NWD1 – NACHT domain- and WD repeat-containing protein 1, Homo sapiens [Q149M9]

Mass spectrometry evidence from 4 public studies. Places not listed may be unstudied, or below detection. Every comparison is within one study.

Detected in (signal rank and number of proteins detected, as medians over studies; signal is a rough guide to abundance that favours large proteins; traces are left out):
• C-33 A cells: no. 840 of 1400 (1 study)
• sperm: no. 3400 of 6800 (2 studies, 3200 to 3600)
• PANC-1 cells: no. 6000 of 8600 (1 study)